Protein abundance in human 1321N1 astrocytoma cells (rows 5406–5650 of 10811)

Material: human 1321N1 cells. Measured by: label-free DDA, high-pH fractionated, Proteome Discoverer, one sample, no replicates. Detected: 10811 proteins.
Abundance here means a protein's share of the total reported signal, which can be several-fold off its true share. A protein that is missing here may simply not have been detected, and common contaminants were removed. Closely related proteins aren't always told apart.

{"gene": "PPP1R13B", "description": "Apoptosis-stimulating of p53 protein 1", "share (ppm)": 11}
{"gene": "RALGAPA2", "description": "Ral GTPase-activating protein subunit alpha-2", "share (ppm)": 11}
{"gene": "ARHGEF10", "description": "Rho guanine nucleotide exchange factor 10", "share (ppm)": 11}
{"gene": "NDOR1", "description": "NADPH-dependent diflavin oxidoreductase 1", "share (ppm)": 11}
{"gene": "TMUB1", "description": "Transmembrane and ubiquitin-like domain-containing protein 1", "share (ppm)": 11}
{"gene": "MAGEB4", "description": "Melanoma-associated antigen B4", "share (ppm)": 11}
{"gene": "SUV39H1", "description": "Histone-lysine N-methyltransferase SUV39H1", "share (ppm)": 11}
{"gene": "PHF20L1", "description": "PHD finger protein 20-like protein 1", "share (ppm)": 11}
{"gene": "ZHX3", "description": "Zinc fingers and homeoboxes protein 3", "share (ppm)": 11}
{"gene": "ZFAND1", "description": "AN1-type zinc finger protein 1", "share (ppm)": 11}
{"gene": "ZCCHC7", "description": "Zinc finger CCHC domain-containing protein 7", "share (ppm)": 11}
{"gene": "ZNF768", "description": "Zinc finger protein 768", "share (ppm)": 11}
{"gene": "CPNE2", "description": "Copine-2", "share (ppm)": 11}
{"gene": "SLC25A20", "description": "Mitochondrial carnitine/acylcarnitine carrier protein", "share (ppm)": 11}
{"gene": "ITPRIP", "description": "Inositol 1,4,5-trisphosphate receptor-interacting protein", "share (ppm)": 11}
{"gene": "MYL6B", "description": "Myosin light chain 6B", "share (ppm)": 11}
{"gene": "TRAPPC9", "description": "Trafficking protein particle complex subunit 9", "share (ppm)": 11}
{"gene": "GXYLT1", "description": "Glucoside xylosyltransferase 1", "share (ppm)": 11}
{"gene": "C6orf89", "description": "Bombesin receptor-activated protein C6orf89", "share (ppm)": 11}
{"gene": "MED6", "description": "Mediator of RNA polymerase II transcription subunit 6", "share (ppm)": 11}
{"gene": "MYO5C", "description": "Unconventional myosin-Vc", "share (ppm)": 11}
{"gene": "JADE3", "description": "Protein Jade-3", "share (ppm)": 11}
{"gene": "CDCA4", "description": "Cell division cycle-associated protein 4", "share (ppm)": 11}
{"gene": "TTC38", "description": "Tetratricopeptide repeat protein 38", "share (ppm)": 11}
{"gene": "ALDH1A3", "description": "Retinaldehyde dehydrogenase 3", "share (ppm)": 11}
{"gene": "TSPAN3", "description": "Tetraspanin-3", "share (ppm)": 11}
{"gene": "TRAPPC11", "description": "Trafficking protein particle complex subunit 11", "share (ppm)": 11}
{"gene": "NECTIN3", "description": "Nectin-3", "share (ppm)": 11}
{"gene": "GRB10", "description": "Growth factor receptor-bound protein 10", "share (ppm)": 11}
{"gene": "ATN1", "description": "Atrophin-1", "share (ppm)": 11}
{"gene": "TIMP1", "description": "Metalloproteinase inhibitor 1", "share (ppm)": 11}
{"gene": "ABCB8", "description": "Mitochondrial potassium channel ATP-binding subunit", "share (ppm)": 11}
{"gene": "MCUB", "description": "Calcium uniporter regulatory subunit MCUb, mitochondrial", "share (ppm)": 11}
{"gene": "SKI", "description": "Ski oncogene", "share (ppm)": 11}
{"gene": "MPC2", "description": "Mitochondrial pyruvate carrier 2", "share (ppm)": 11}
{"gene": "DNAJC15", "description": "DnaJ homolog subfamily C member 15", "share (ppm)": 11}
{"gene": "IRS1", "description": "Insulin receptor substrate 1", "share (ppm)": 11}
{"gene": "EEF1AKMT4", "description": "EEF1A lysine methyltransferase 4", "share (ppm)": 11}
{"gene": "PPFIA3", "description": "Liprin-alpha-3", "share (ppm)": 11}
{"gene": "HOOK2", "description": "Protein Hook homolog 2", "share (ppm)": 11}
{"gene": "SAV1", "description": "Protein salvador homolog 1", "share (ppm)": 11}
{"gene": "USP54", "description": "Ubiquitin carboxyl-terminal hydrolase 54", "share (ppm)": 11}
{"gene": "FAM120B", "description": "Constitutive coactivator of peroxisome proliferator-activated receptor gamma", "share (ppm)": 11}
{"gene": "DCTN6", "description": "Dynactin subunit 6", "share (ppm)": 11}
{"gene": "WWC1", "description": "Protein KIBRA", "share (ppm)": 11}
{"gene": "WASH2P", "description": "WAS protein family homolog 2", "share (ppm)": 11}
{"gene": "PCDHGC3", "description": "Protocadherin gamma-C3", "share (ppm)": 11}
{"gene": "CSNK1E", "description": "Casein kinase I isoform epsilon", "share (ppm)": 11}
{"gene": "ASB1", "description": "Ankyrin repeat and SOCS box protein 1", "share (ppm)": 11}
{"gene": "PATZ1", "description": "POZ-, AT hook-, and zinc finger-containing protein 1", "share (ppm)": 11}
{"gene": "STIL", "description": "SCL-interrupting locus protein", "share (ppm)": 11}
{"gene": "CCM2", "description": "Cerebral cavernous malformations 2 protein", "share (ppm)": 11}
{"gene": "TMEM106B", "description": "Transmembrane protein 106B", "share (ppm)": 11}
{"gene": "TNFAIP3", "description": "Tumor necrosis factor alpha-induced protein 3", "share (ppm)": 11}
{"gene": "IMPA2", "description": "Inositol monophosphatase 2", "share (ppm)": 11}
{"gene": "MACROD1", "description": "ADP-ribose glycohydrolase MACROD1", "share (ppm)": 11}
{"gene": "C1orf198", "description": "Uncharacterized protein C1orf198", "share (ppm)": 11}
{"gene": "DSC2", "description": "Desmocollin-2", "share (ppm)": 11}
{"gene": "ISCA1", "description": "Iron-sulfur cluster assembly 1 homolog, mitochondrial", "share (ppm)": 11}
{"gene": "FARS2", "description": "Phenylalanine--tRNA ligase, mitochondrial", "share (ppm)": 11}
{"gene": "LYRM2", "description": "LYR motif-containing protein 2", "share (ppm)": 11}
{"gene": "PPP2R3A", "description": "Serine/threonine-protein phosphatase 2A regulatory subunit B'' subunit alpha", "share (ppm)": 11}
{"gene": "NNMT", "description": "Nicotinamide N-methyltransferase", "share (ppm)": 11}
{"gene": "H1-2", "description": "Histone H1.2", "share (ppm)": 11}
{"gene": "RAP1GAP2", "description": "Rap1 GTPase-activating protein 2", "share (ppm)": 11}
{"gene": "TMUB2", "description": "Transmembrane and ubiquitin-like domain-containing protein 2", "share (ppm)": 11}
{"gene": "ATP7A", "description": "Copper-transporting ATPase 1", "share (ppm)": 11}
{"gene": "FUNDC2", "description": "FUN14 domain-containing protein 2", "share (ppm)": 11}
{"gene": "MBIP", "description": "MAP3K12-binding inhibitory protein 1", "share (ppm)": 11}
{"gene": "AMBRA1", "description": "Activating molecule in BECN1-regulated autophagy protein 1", "share (ppm)": 11}
{"gene": "POLR3G", "description": "DNA-directed RNA polymerase III subunit RPC7", "share (ppm)": 11}
{"gene": "TRAF4", "description": "TNF receptor-associated factor 4", "share (ppm)": 11}
{"gene": "FLCN", "description": "Folliculin", "share (ppm)": 11}
{"gene": "ARPIN", "description": "Arpin", "share (ppm)": 11}
{"gene": "SECISBP2", "description": "Selenocysteine insertion sequence-binding protein 2", "share (ppm)": 11}
{"gene": "PDSS1", "description": "All trans-polyprenyl-diphosphate synthase PDSS1", "share (ppm)": 11}
{"gene": "NAF1", "description": "H/ACA ribonucleoprotein complex non-core subunit NAF1", "share (ppm)": 11}
{"gene": "ARL6", "description": "ADP-ribosylation factor-like protein 6", "share (ppm)": 11}
{"gene": "ATP5F1EP2", "description": "ATP synthase subunit epsilon-like protein, mitochondrial", "share (ppm)": 11}
{"gene": "GMEB2", "description": "Glucocorticoid modulatory element-binding protein 2", "share (ppm)": 11}
{"gene": "FAM136A", "description": "Protein FAM136A", "share (ppm)": 11}
{"gene": "EML2", "description": "Echinoderm microtubule-associated protein-like 2", "share (ppm)": 11}
{"gene": "SLC2A3", "description": "Solute carrier family 2, facilitated glucose transporter member 3", "share (ppm)": 11}
{"gene": "PLEKHB2", "description": "Pleckstrin homology domain-containing family B member 2", "share (ppm)": 11}
{"gene": "NCKAP5L", "description": "Nck-associated protein 5-like", "share (ppm)": 11}
{"gene": "IGSF3", "description": "Immunoglobulin superfamily member 3", "share (ppm)": 11}
{"gene": "AGPAT5", "description": "1-acyl-sn-glycerol-3-phosphate acyltransferase epsilon", "share (ppm)": 11}
{"gene": "SYVN1", "description": "E3 ubiquitin-protein ligase synoviolin", "share (ppm)": 11}
{"gene": "SATB2", "description": "DNA-binding protein SATB2", "share (ppm)": 11}
{"gene": "CDYL", "description": "Chromodomain Y-like protein", "share (ppm)": 11}
{"gene": "KLHL13", "description": "Kelch-like protein 13", "share (ppm)": 11}
{"gene": "ERAP2", "description": "Endoplasmic reticulum aminopeptidase 2", "share (ppm)": 11}
{"gene": "MED25", "description": "Mediator of RNA polymerase II transcription subunit 25", "share (ppm)": 11}
{"gene": "FTSJ1", "description": "tRNA (cytidine(32)/guanosine(34)-2'-O)-methyltransferase", "share (ppm)": 11}
{"gene": "CERCAM", "description": "Inactive glycosyltransferase 25 family member 3", "share (ppm)": 11}
{"gene": "PATJ", "description": "InaD-like protein", "share (ppm)": 10}
{"gene": "FER", "description": "Tyrosine-protein kinase Fer", "share (ppm)": 10}
{"gene": "RNF34", "description": "E3 ubiquitin-protein ligase RNF34", "share (ppm)": 10}
{"gene": "TBC1D2B", "description": "TBC1 domain family member 2B", "share (ppm)": 10}
{"gene": "DIS3L", "description": "DIS3-like exonuclease 1", "share (ppm)": 10}
{"gene": "CPQ", "description": "Carboxypeptidase Q", "share (ppm)": 10}
{"gene": "CMTR2", "description": "Cap-specific mRNA (nucleoside-2'-O-)-methyltransferase 2", "share (ppm)": 10}
{"gene": "FBRSL1", "description": "Fibrosin-1-like protein", "share (ppm)": 10}
{"gene": "RBMS2", "description": "RNA-binding motif, single-stranded-interacting protein 2", "share (ppm)": 10}
{"gene": "AMZ2", "description": "Archaemetzincin-2", "share (ppm)": 10}
{"gene": "AS3MT", "description": "Arsenite methyltransferase", "share (ppm)": 10}
{"gene": "CCNL1", "description": "Cyclin-L1", "share (ppm)": 10}
{"gene": "SPHK2", "description": "Sphingosine kinase 2", "share (ppm)": 10}
{"gene": "MED21", "description": "Mediator of RNA polymerase II transcription subunit 21", "share (ppm)": 10}
{"gene": "NFIA", "description": "Nuclear factor 1 A-type", "share (ppm)": 10}
{"gene": "EYA3", "description": "Protein phosphatase EYA3", "share (ppm)": 10}
{"gene": "RAB8B", "description": "Ras-related protein Rab-8B", "share (ppm)": 10}
{"gene": "GALNT1", "description": "Polypeptide N-acetylgalactosaminyltransferase 1", "share (ppm)": 10}
{"gene": "THAP11", "description": "THAP domain-containing protein 11", "share (ppm)": 10}
{"gene": "ODF2", "description": "Outer dense fiber protein 2", "share (ppm)": 10}
{"gene": "THBS1", "description": "Thrombospondin-1", "share (ppm)": 10}
{"gene": "INPP5A", "description": "Inositol polyphosphate-5-phosphatase A", "share (ppm)": 10}
{"gene": "MB21D2", "description": "Nucleotidyltransferase MB21D2", "share (ppm)": 10}
{"gene": "BLOC1S2", "description": "Biogenesis of lysosome-related organelles complex 1 subunit 2", "share (ppm)": 10}
{"gene": "PHLDB3", "description": "Pleckstrin homology-like domain family B member 3", "share (ppm)": 10}
{"gene": "SH3D19", "description": "SH3 domain-containing protein 19", "share (ppm)": 10}
{"gene": "ISG15", "description": "Ubiquitin-like protein ISG15", "share (ppm)": 10}
{"gene": "MIEF1", "description": "Mitochondrial dynamics protein MIEF1", "share (ppm)": 10}
{"gene": "TNFAIP8", "description": "Tumor necrosis factor alpha-induced protein 8", "share (ppm)": 10}
{"gene": "CCNDBP1", "description": "Cyclin-D1-binding protein 1", "share (ppm)": 10}
{"gene": "COX15", "description": "Heme A synthase COX15", "share (ppm)": 10}
{"gene": "TRMT10A", "description": "tRNA methyltransferase 10 homolog A", "share (ppm)": 10}
{"gene": "BIN3", "description": "Bridging integrator 3", "share (ppm)": 10}
{"gene": "ARMH3", "description": "Armadillo-like helical domain-containing protein 3", "share (ppm)": 10}
{"gene": "APOL1", "description": "Apolipoprotein L1", "share (ppm)": 10}
{"gene": "NCK2", "description": "Cytoplasmic protein NCK2", "share (ppm)": 10}
{"gene": "GTF2A1", "description": "Transcription initiation factor IIA subunit 1", "share (ppm)": 10}
{"gene": "TDRKH", "description": "Tudor and KH domain-containing protein", "share (ppm)": 10}
{"gene": "SRC", "description": "Proto-oncogene tyrosine-protein kinase Src", "share (ppm)": 10}
{"gene": "DNAL1", "description": "Dynein axonemal light chain 1", "share (ppm)": 10}
{"gene": "NT5DC3", "description": "5'-nucleotidase domain-containing protein 3", "share (ppm)": 10}
{"gene": "PIGO", "description": "GPI ethanolamine phosphate transferase 3, catalytic subunit", "share (ppm)": 10}
{"gene": "LSR", "description": "Lipolysis-stimulated lipoprotein receptor", "share (ppm)": 10}
{"gene": "FIS1", "description": "Mitochondrial fission 1 protein", "share (ppm)": 10}
{"gene": "PLXND1", "description": "Plexin-D1", "share (ppm)": 10}
{"gene": "ARL8B", "description": "ADP-ribosylation factor-like protein 8B", "share (ppm)": 10}
{"gene": "CDKN2C", "description": "Cyclin-dependent kinase 4 inhibitor C", "share (ppm)": 10}
{"gene": "DHRS11", "description": "Dehydrogenase/reductase SDR family member 11", "share (ppm)": 10}
{"gene": "PKMYT1", "description": "Membrane-associated tyrosine- and threonine-specific cdc2-inhibitory kinase", "share (ppm)": 10}
{"gene": "ZDHHC13", "description": "Palmitoyltransferase ZDHHC13", "share (ppm)": 10}
{"gene": "ALG9", "description": "Alpha-1,2-mannosyltransferase ALG9", "share (ppm)": 10}
{"gene": "NAGPA", "description": "N-acetylglucosamine-1-phosphodiester alpha-N-acetylglucosaminidase", "share (ppm)": 10}
{"gene": "HMG20B", "description": "SWI/SNF-related matrix-associated actin-dependent regulator of chromatin subfamily E member 1-related", "share (ppm)": 10}
{"gene": "TAF9B", "description": "Transcription initiation factor TFIID subunit 9B", "share (ppm)": 10}
{"gene": "CMC2", "description": "COX assembly mitochondrial protein 2 homolog", "share (ppm)": 10}
{"gene": "SREK1", "description": "Splicing regulatory glutamine/lysine-rich protein 1", "share (ppm)": 10}
{"gene": "PPFIBP2", "description": "Liprin-beta-2", "share (ppm)": 10}
{"gene": "GLCE", "description": "D-glucuronyl C5-epimerase", "share (ppm)": 10}
{"gene": "MB", "description": "Myoglobin", "share (ppm)": 10}
{"gene": "CEP68", "description": "Centrosomal protein of 68 kDa", "share (ppm)": 10}
{"gene": "SCLT1", "description": "Sodium channel and clathrin linker 1", "share (ppm)": 10}
{"gene": "LYPLAL1", "description": "Lysophospholipase-like protein 1", "share (ppm)": 10}
{"gene": "ZBTB10", "description": "Zinc finger and BTB domain-containing protein 10", "share (ppm)": 10}
{"gene": "ANKRD54", "description": "Ankyrin repeat domain-containing protein 54", "share (ppm)": 10}
{"gene": "PEX11B", "description": "Peroxisomal membrane protein 11B", "share (ppm)": 10}
{"gene": "DALRD3", "description": "DALR anticodon-binding domain-containing protein 3", "share (ppm)": 10}
{"gene": "C1D", "description": "Nuclear nucleic acid-binding protein C1D", "share (ppm)": 10}
{"gene": "MORF4L2", "description": "Mortality factor 4-like protein 2", "share (ppm)": 10}
{"gene": "CDCA5", "description": "Sororin", "share (ppm)": 10}
{"gene": "ZFYVE21", "description": "Zinc finger FYVE domain-containing protein 21", "share (ppm)": 10}
{"gene": "RANBP10", "description": "Ran-binding protein 10", "share (ppm)": 10}
{"gene": "CNTRL", "description": "Centriolin", "share (ppm)": 10}
{"gene": "PHLPP1", "description": "PH domain leucine-rich repeat-containing protein phosphatase 1", "share (ppm)": 10}
{"gene": "C5orf22", "description": "UPF0489 protein C5orf22", "share (ppm)": 10}
{"gene": "NET1", "description": "Neuroepithelial cell-transforming gene 1 protein", "share (ppm)": 10}
{"gene": "RASSF1", "description": "Ras association domain-containing protein 1", "share (ppm)": 10}
{"gene": "CXADR", "description": "Coxsackievirus and adenovirus receptor", "share (ppm)": 10}
{"gene": "POLR1D", "description": "DNA-directed RNA polymerases I and III subunit RPAC2", "share (ppm)": 10}
{"gene": "TXNDC11", "description": "Thioredoxin domain-containing protein 11", "share (ppm)": 10}
{"gene": "HMGN5", "description": "High mobility group nucleosome-binding domain-containing protein 5", "share (ppm)": 10}
{"gene": "TAF5L", "description": "TAF5-like RNA polymerase II p300/CBP-associated factor-associated factor 65 kDa subunit 5L", "share (ppm)": 10}
{"gene": "WIPF1", "description": "WAS/WASL-interacting protein family member 1", "share (ppm)": 10}
{"gene": "MICU1", "description": "Calcium uptake protein 1, mitochondrial", "share (ppm)": 10}
{"gene": "TMEM141", "description": "Transmembrane protein 141", "share (ppm)": 10}
{"gene": "CHCHD1", "description": "Small ribosomal subunit protein mS37", "share (ppm)": 10}
{"gene": "CRELD2", "description": "Protein disulfide isomerase CRELD2", "share (ppm)": 10}
{"gene": "NSRP1", "description": "Nuclear speckle splicing regulatory protein 1", "share (ppm)": 10}
{"gene": "MAPK7", "description": "Mitogen-activated protein kinase 7", "share (ppm)": 10}
{"gene": "FANCA", "description": "Fanconi anemia group A protein", "share (ppm)": 10}
{"gene": "CHKA", "description": "Choline kinase alpha", "share (ppm)": 10}
{"gene": "HDGFL3", "description": "Hepatoma-derived growth factor-related protein 3", "share (ppm)": 10}
{"gene": "OTUD7B", "description": "OTU domain-containing protein 7B", "share (ppm)": 10}
{"gene": "LZTS1", "description": "Leucine zipper putative tumor suppressor 1", "share (ppm)": 10}
{"gene": "ENDOG", "description": "Endonuclease G, mitochondrial", "share (ppm)": 10}
{"gene": "MED18", "description": "Mediator of RNA polymerase II transcription subunit 18", "share (ppm)": 10}
{"gene": "CD58", "description": "Lymphocyte function-associated antigen 3", "share (ppm)": 10}
{"gene": "PRUNE1", "description": "Exopolyphosphatase PRUNE1", "share (ppm)": 10}
{"gene": "NFATC2", "description": "Nuclear factor of activated T-cells, cytoplasmic 2", "share (ppm)": 10}
{"gene": "TBCEL", "description": "Tubulin-specific chaperone cofactor E-like protein", "share (ppm)": 9.9}
{"gene": "STN1", "description": "CST complex subunit STN1", "share (ppm)": 9.9}
{"gene": "CHD5", "description": "Chromodomain-helicase-DNA-binding protein 5", "share (ppm)": 9.9}
{"gene": "PRXL2B", "description": "Prostamide/prostaglandin F synthase", "share (ppm)": 9.9}
{"gene": "ATRAID", "description": "All-trans retinoic acid-induced differentiation factor", "share (ppm)": 9.9}
{"gene": "GTPBP3", "description": "5-taurinomethyluridine-[tRNA] synthase subunit GTPB3, mitochondrial", "share (ppm)": 9.9}
{"gene": "TYMP", "description": "Thymidine phosphorylase", "share (ppm)": 9.9}
{"gene": "TMEM126B", "description": "Complex I assembly factor TMEM126B, mitochondrial", "share (ppm)": 9.9}
{"gene": "RNF113A", "description": "E3 ubiquitin-protein ligase RNF113A", "share (ppm)": 9.9}
{"gene": "JADE2", "description": "E3 ubiquitin-protein ligase Jade-2", "share (ppm)": 9.9}
{"gene": "CFAP298", "description": "Cilia- and flagella-associated protein 298", "share (ppm)": 9.9}
{"gene": "JADE1", "description": "Protein Jade-1", "share (ppm)": 9.9}
{"gene": "CYP4F12", "description": "Cytochrome P450 4F12", "share (ppm)": 9.9}
{"gene": "OPLAH", "description": "5-oxoprolinase", "share (ppm)": 9.9}
{"gene": "ARGLU1", "description": "Arginine and glutamate-rich protein 1", "share (ppm)": 9.9}
{"gene": "PANK2", "description": "Pantothenate kinase 2, mitochondrial", "share (ppm)": 9.9}
{"gene": "PLEKHF2", "description": "Pleckstrin homology domain-containing family F member 2", "share (ppm)": 9.9}
{"gene": "POLR3H", "description": "DNA-directed RNA polymerase III subunit RPC8", "share (ppm)": 9.9}
{"gene": "MRPL32", "description": "Large ribosomal subunit protein bL32m", "share (ppm)": 9.9}
{"gene": "RMI1", "description": "RecQ-mediated genome instability protein 1", "share (ppm)": 9.8}
{"gene": "SNUPN", "description": "Snurportin-1", "share (ppm)": 9.8}
{"gene": "RPRD1A", "description": "Regulation of nuclear pre-mRNA domain-containing protein 1A", "share (ppm)": 9.8}
{"gene": "CACUL1", "description": "CDK2-associated and cullin domain-containing protein 1", "share (ppm)": 9.8}
{"gene": "MIS12", "description": "Protein MIS12 homolog", "share (ppm)": 9.8}
{"gene": "TTC14", "description": "Tetratricopeptide repeat protein 14", "share (ppm)": 9.8}
{"gene": "BTBD7", "description": "BTB/POZ domain-containing protein 7", "share (ppm)": 9.8}
{"gene": "CCDC59", "description": "Thyroid transcription factor 1-associated protein 26", "share (ppm)": 9.8}
{"gene": "COQ8B", "description": "Atypical kinase COQ8B, mitochondrial", "share (ppm)": 9.8}
{"gene": "KLC3", "description": "Kinesin light chain 3", "share (ppm)": 9.8}
{"gene": "SHROOM1", "description": "Protein Shroom1", "share (ppm)": 9.8}
{"gene": "ATP5ME", "description": "ATP synthase F(0) complex subunit e, mitochondrial", "share (ppm)": 9.8}
{"gene": "CA5B", "description": "Carbonic anhydrase 5B, mitochondrial", "share (ppm)": 9.8}
{"gene": "PNISR", "description": "Arginine/serine-rich protein PNISR", "share (ppm)": 9.8}
{"gene": "HEATR5A", "description": "HEAT repeat-containing protein 5A", "share (ppm)": 9.8}
{"gene": "METAP1D", "description": "Methionine aminopeptidase 1D, mitochondrial", "share (ppm)": 9.8}
{"gene": "CIR1", "description": "Corepressor interacting with RBPJ 1", "share (ppm)": 9.8}
{"gene": "ARHGEF16", "description": "Rho guanine nucleotide exchange factor 16", "share (ppm)": 9.8}
{"gene": "MKRN1", "description": "E3 ubiquitin-protein ligase makorin-1", "share (ppm)": 9.8}
{"gene": "TUBE1", "description": "Tubulin epsilon chain", "share (ppm)": 9.8}
{"gene": "GOLGA7", "description": "Golgin subfamily A member 7", "share (ppm)": 9.8}
{"gene": "NOTCH1", "description": "Neurogenic locus notch homolog protein 1", "share (ppm)": 9.7}
{"gene": "MTHFSD", "description": "Methenyltetrahydrofolate synthase domain-containing protein", "share (ppm)": 9.7}
{"gene": "ATG2A", "description": "Autophagy-related protein 2 homolog A", "share (ppm)": 9.7}
{"gene": "FSAF1", "description": "40S small subunit processome assembly factor 1", "share (ppm)": 9.7}
{"gene": "MRPL30", "description": "Large ribosomal subunit protein uL30m", "share (ppm)": 9.7}
{"gene": "UBE2J2", "description": "Ubiquitin-conjugating enzyme E2 J2", "share (ppm)": 9.7}
{"gene": "NMNAT1", "description": "Nicotinamide/nicotinic acid mononucleotide adenylyltransferase 1", "share (ppm)": 9.7}
{"gene": "DENND3", "description": "DENN domain-containing protein 3", "share (ppm)": 9.7}
{"gene": "BECN1", "description": "Beclin-1", "share (ppm)": 9.7}
{"gene": "RDH13", "description": "Retinol dehydrogenase 13", "share (ppm)": 9.7}
{"gene": "RAC3", "description": "Ras-related C3 botulinum toxin substrate 3", "share (ppm)": 9.7}
{"gene": "SESTD1", "description": "SEC14 domain and spectrin repeat-containing protein 1", "share (ppm)": 9.7}